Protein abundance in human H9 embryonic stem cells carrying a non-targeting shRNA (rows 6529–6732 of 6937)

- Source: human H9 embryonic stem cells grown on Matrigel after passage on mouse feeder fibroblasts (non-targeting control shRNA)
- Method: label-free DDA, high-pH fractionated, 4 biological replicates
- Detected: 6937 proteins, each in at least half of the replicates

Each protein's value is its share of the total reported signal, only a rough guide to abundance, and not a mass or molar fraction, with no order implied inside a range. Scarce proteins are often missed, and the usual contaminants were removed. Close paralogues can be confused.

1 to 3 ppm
gene	accession	name
ACD	Q96AP0	Adrenocortical dysplasia protein homolog
ADAM19	Q9H013	Disintegrin and metalloproteinase domain-containing protein 19
ADAMTS16	Q8TE57	A disintegrin and metalloproteinase with thrombospondin motifs 16
ADAMTS7	Q9UKP4	A disintegrin and metalloproteinase with thrombospondin motifs 7
Adgra3	Q7TT36	Adhesion G protein-coupled receptor A3
AKAP11	Q9UKA4	A-kinase anchor protein 11
ALPK3	Q96L96	Alpha-protein kinase 3
APBB2	Q92870	Amyloid beta precursor protein binding family B member 2
ARG1	P05089	Arginase-1
ARHGAP42	A6NI28	Rho GTPase-activating protein 42
ART5	Q96L15	Ecto-ADP-ribosyltransferase 5
ASTE1	Q2TB18	Single-strand DNA endonuclease ASTE1
ATG2B	Q96BY7	Autophagy-related protein 2 homolog B
ATXN7	O15265	Ataxin-7
B3GALT6	Q96L58	Beta-1,3-galactosyltransferase 6
B3GNT2	Q9NY97	N-acetyllactosaminide beta-1,3-N-acetylglucosaminyltransferase 2
BGN	P21810	Biglycan
BICRAL	Q6AI39	BRD4-interacting chromatin-remodeling complex-associated protein-like
BIN3	Q9NQY0	Bridging integrator 3
C19orf47	Q8N9M1	Uncharacterized protein C19orf47
CASP2	P42575	Caspase-2
CASP8	Q14790	Caspase-8
CCDC14	Q49A88	Coiled-coil domain-containing protein 14
CCDC167	Q9P0B6	Coiled-coil domain-containing protein 167
CDC42EP1	Q00587	Cdc42 effector protein 1
Cdk10	Q3UMM4	Cyclin-dependent kinase 10
CENPI	Q92674	Centromere protein I
CENPL	Q8N0S6	Centromere protein L
CERCAM	Q5T4B2	Inactive glycosyltransferase 25 family member 3
CFAP410	O43822	Cilia- and flagella-associated protein 410
CFAP97	Q9P2B7	Cilia- and flagella-associated protein 97
CHFR	Q96EP1	E3 ubiquitin-protein ligase CHFR
CHST10	O43529	Carbohydrate sulfotransferase 10
CLSTN3	Q9BQT9	Calsyntenin-3
COP1	Q8NHY2	E3 ubiquitin-protein ligase COP1
CORO2B	Q9UQ03	Coronin-2B
CRYBG3	Q68DQ2	Very large A-kinase anchor protein
CTSB	P07858	Cathepsin B
DALRD3	Q5D0E6	DALR anticodon-binding domain-containing protein 3
DMAC2	Q9NW81	Distal membrane-arm assembly complex protein 2
DNAJA1	P31689	DnaJ homolog subfamily A member 1
DPH7	Q9BTV6	Diphthine methyltransferase
DPY19L4	Q7Z388	Probable C-mannosyltransferase DPY19L4
DTNBP1	Q96EV8	Dysbindin
DTWD1	Q8N5C7	tRNA-uridine aminocarboxypropyltransferase 1
DTWD2	Q8NBA8	tRNA-uridine aminocarboxypropyltransferase 2
DVL1P1/DVL1	P54792	Putative segment polarity protein dishevelled homolog DVL1P1
EEF1AKMT2	Q5JPI9	EEF1A lysine methyltransferase 2
EFNB2	P52799	Ephrin-B2
EML1	O00423	Echinoderm microtubule-associated protein-like 1
ENGASE	Q8NFI3	Cytosolic endo-beta-N-acetylglucosaminidase
ERCC6	Q03468	DNA excision repair protein ERCC-6
ESPL1	Q14674	Separin
FAIM	Q9NVQ4	Fas apoptotic inhibitory molecule 1
FBXL4	Q9UKA2	F-box/LRR-repeat protein 4
FOXH1	O75593	Forkhead box protein H1
FOXP1	Q9H334	Forkhead box protein P1
FRMD6	Q96NE9	FERM domain-containing protein 6
GABRA5	P31644	Gamma-aminobutyric acid receptor subunit alpha-5
GALNT16	Q8N428	Polypeptide N-acetylgalactosaminyltransferase 16
GALT	P07902	Galactose-1-phosphate uridylyltransferase
GARRE1	O15063	Granule associated Rac and RHOG effector protein 1
GATAD1	Q8WUU5	GATA zinc finger domain-containing protein 1
GDAP2	Q9NXN4	Ganglioside-induced differentiation-associated protein 2
GKAP1	Q5VSY0	G kinase-anchoring protein 1
GLB1L3	Q8NCI6	Beta-galactosidase-1-like protein 3
GPAM	Q9HCL2	Glycerol-3-phosphate acyltransferase 1, mitochondrial
GPD1L	Q8N335	Glycerol-3-phosphate dehydrogenase 1-like protein
GPRASP2	Q96D09	G-protein coupled receptor-associated sorting protein 2
GTF2IRD1	Q9UHL9	General transcription factor II-I repeat domain-containing protein 1
GZF1	Q9H116	GDNF-inducible zinc finger protein 1
H2bc1	P70696	Histone H2B type 1-A
HAPLN3/HAPLN4	Q96S86	Hyaluronan and proteoglycan link protein 3
HPGD	P15428	15-hydroxyprostaglandin dehydrogenase [NAD(+)]
Hras	Q61411	GTPase HRas
HSPA12B	Q96MM6	Heat shock 70 kDa protein 12B
IFT81	Q8WYA0	Intraflagellar transport protein 81 homolog
IL4R	P24394	Interleukin-4 receptor subunit alpha
ING3	Q9NXR8	Inhibitor of growth protein 3
KAT6A	Q92794	Histone acetyltransferase KAT6A
KATNAL1	Q9BW62	Katanin p60 ATPase-containing subunit A-like 1
KCNK5	O95279	Potassium channel subfamily K member 5
Kctd9	Q80UN1	BTB/POZ domain-containing protein KCTD9
Kdelr1/Kdelr2	Q99JH8	ER lumen protein-retaining receptor 1
KIFAP3	Q92845	Kinesin-associated protein 3
Klhl12	Q8BZM0	Kelch-like protein 12
KLHL25	Q9H0H3	Kelch-like protein 25
L3HYPDH	Q96EM0	Trans-3-hydroxy-L-proline dehydratase
LDHD	Q86WU2	Probable D-lactate dehydrogenase, mitochondrial
LIN9	Q5TKA1	Protein lin-9 homolog
LRP10	Q7Z4F1	Low-density lipoprotein receptor-related protein 10
LRRN1	Q6UXK5	Leucine-rich repeat neuronal protein 1
LZTR1	Q8N653	Leucine-zipper-like transcriptional regulator 1
Map1a	Q9QYR6	Microtubule-associated protein 1A
MAPK6	Q16659	Mitogen-activated protein kinase 6
MAPKAPK2	P49137	MAP kinase-activated protein kinase 2
MBOAT1	Q6ZNC8	Membrane-bound glycerophospholipid O-acyltransferase 1
MCC	P23508	Colorectal mutant cancer protein
MCOLN1	Q9GZU1	Mucolipin-1
METTL18	O95568	Histidine protein methyltransferase 1 homolog
MNT	Q99583	Max-binding protein MNT
MPO	P05164	Myeloperoxidase
MRC2	Q9UBG0	C-type mannose receptor 2
MRNIP	Q6NTE8	MRN complex-interacting protein
MRPL10	Q7Z7H8	Large ribosomal subunit protein uL10m
MSL2	Q9HCI7	E3 ubiquitin-protein ligase MSL2
MTG2	Q9H4K7	Mitochondrial ribosome-associated GTPase 2
MYC	P01106	Myc proto-oncogene protein
NDRG1	Q92597	Protein NDRG1
NFASC	O94856	Neurofascin
NFAT5	O94916	Nuclear factor of activated T-cells 5
NGFR	P08138	Tumor necrosis factor receptor superfamily member 16
NKAPD1	Q6ZUT1	Uncharacterized protein NKAPD1
NLRX1	Q86UT6	NLR family member X1
NPEPL1	Q8NDH3	Probable aminopeptidase NPEPL1
OSBPL6	Q9BZF3	Oxysterol-binding protein-related protein 6
PABIR2	Q7Z309	PABIR family member 2
PALM	O75781	Paralemmin-1
PANK3	Q9H999	Pantothenate kinase 3
PAQR3	Q6TCH7	Progestin and adipoQ receptor family member 3
PCLAF	Q15004	PCNA-associated factor
PCMTD1	Q96MG8	Protein-L-isoaspartate O-methyltransferase domain-containing protein 1
PGGHG	Q32M88	Protein-glucosylgalactosylhydroxylysine glucosidase
PHF1	O43189	PHD finger protein 1
PLCD3	Q8N3E9	1-phosphatidylinositol 4,5-bisphosphate phosphodiesterase delta-3
PM20D2	Q8IYS1	Xaa-Arg dipeptidase
PNMA8A	Q86V59	Paraneoplastic antigen-like protein 8A
PNPLA8	Q9NP80	Calcium-independent phospholipase A2-gamma
Pou3f1/Pou3f2/Pou3f3	P21952	POU domain, class 3, transcription factor 1
Ppp2r3c	Q9JK24	Serine/threonine-protein phosphatase 2A regulatory subunit B'' subunit gamma
PRKAB1	Q9Y478	5'-AMP-activated protein kinase subunit beta-1
PRKAR1B	P31321	cAMP-dependent protein kinase type I-beta regulatory subunit
RBAK	Q9NYW8	RB-associated KRAB zinc finger protein
RBMS1	P29558	RNA-binding motif, single-stranded-interacting protein 1
RHPN1	Q8TCX5	Rhophilin-1
RIOK3	O14730	Serine/threonine-protein kinase RIO3
RIPOR1	Q6ZS17	Rho family-interacting cell polarization regulator 1
RNF123	Q5XPI4	E3 ubiquitin-protein ligase RNF123
RNF34	Q969K3	E3 ubiquitin-protein ligase RNF34
RPS6KB2	Q9UBS0	Ribosomal protein S6 kinase beta-2
RPS6KC1	Q96S38	Ribosomal protein S6 kinase delta-1
RTKN2	Q8IZC4	Rhotekin-2
RXRB	P28702	Retinoic acid receptor RXR-beta
SCARF2	Q96GP6	Scavenger receptor class F member 2
SEMA3F	Q13275	Semaphorin-3F
SENP7	Q9BQF6	Sentrin-specific protease 7
SFMBT1	Q9UHJ3	Scm-like with four MBT domains protein 1
SH2B1	Q9NRF2	SH2B adapter protein 1
SH2D4A	Q9H788	SH2 domain-containing protein 4A
SH3GL3	Q99963	Endophilin-A3
SHROOM4	Q9ULL8	Protein Shroom4
SKA2	Q8WVK7	Spindle and kinetochore-associated protein 2
SLC25A25	Q6KCM7	Mitochondrial adenyl nucleotide antiporter SLC25A25
SLC35B3	Q9H1N7	Adenosine 3'-phospho 5'-phosphosulfate transporter 2
SLC49A4	Q96SL1	Solute carrier family 49 member 4
SMPD2	O60906	Sphingomyelin phosphodiesterase 2
Smurf1	Q9CUN6	E3 ubiquitin-protein ligase SMURF1
SMYD4	Q8IYR2	Protein-lysine N-methyltransferase SMYD4
SOS1	Q07889	Son of sevenless homolog 1
SOX11	P35716	Transcription factor SOX-11
ST3GAL4	Q11206	CMP-N-acetylneuraminate-beta-galactosamide-alpha-2,3-sialyltransferase 4
STARD10	Q9Y365	START domain-containing protein 10
STBD1	O95210	Starch-binding domain-containing protein 1
TAF1B	Q53T94	TATA box-binding protein-associated factor RNA polymerase I subunit B
TAOK2	Q9UL54	Serine/threonine-protein kinase TAO2
TAPT1	Q6NXT6	Transmembrane anterior posterior transformation protein 1 homolog
TBC1D24	Q9ULP9	TBC1 domain family member 24
TCIRG1	Q13488	V-type proton ATPase 116 kDa subunit a 3
TEDC2	Q7L2K0	Tubulin epsilon and delta complex protein 2
TFDP2	Q14188	Transcription factor Dp-2
Timm10	P62073	Mitochondrial import inner membrane translocase subunit Tim10
TMBIM1	Q969X1	Protein lifeguard 3
TMEM102	Q8N9M5	Transmembrane protein 102
TMEM120A	Q9BXJ8	Transmembrane protein 120A
TMEM135	Q86UB9	Transmembrane protein 135
TMEM248	Q9NWD8	Transmembrane protein 248
TMEM38B	Q9NVV0	Trimeric intracellular cation channel type B
TMEM64	Q6YI46	Transmembrane protein 64
TMLHE	Q9NVH6	Trimethyllysine dioxygenase, mitochondrial
TNFAIP2	Q03169	Tumor necrosis factor alpha-induced protein 2
TRAPPC13	A5PLN9	Trafficking protein particle complex subunit 13
TRIM22	Q8IYM9	E3 ubiquitin-protein ligase TRIM22
TSHZ3	Q63HK5	Teashirt homolog 3
TTC28	Q96AY4	Tetratricopeptide repeat protein 28
TTC38	Q5R3I4	Tetratricopeptide repeat protein 38
TUBGCP5	Q96RT8	Gamma-tubulin complex component 5
Txnip	Q8BG60	Thioredoxin-interacting protein
Usf1	Q61069	Upstream stimulatory factor 1
USP37	Q86T82	Ubiquitin carboxyl-terminal hydrolase 37
WDFY2	Q96P53	WD repeat and FYVE domain-containing protein 2
WDR13	Q9H1Z4	WD repeat-containing protein 13
WDR35	Q9P2L0	WD repeat-containing protein 35
XRCC3	O43542	DNA repair protein XRCC3
YIF1A	O95070	Protein YIF1A
YIPF1	Q9Y548	Protein YIPF1
ZBTB12	Q9Y330	Zinc finger and BTB domain-containing protein 12
ZC3H3	Q8IXZ2	Zinc finger CCCH domain-containing protein 3
ZDHHC7	Q9NXF8	Palmitoyltransferase ZDHHC7
ZNF146	Q15072	Zinc finger protein OZF
ZNF335	Q9H4Z2	Zinc finger protein 335
ZNF618	Q5T7W0	Zinc finger protein 618
ZNF66	Q6ZN08	Zinc finger protein 66
ZNF689	Q96CS4	Zinc finger protein 689
ZNRF2	Q8NHG8	E3 ubiquitin-protein ligase ZNRF2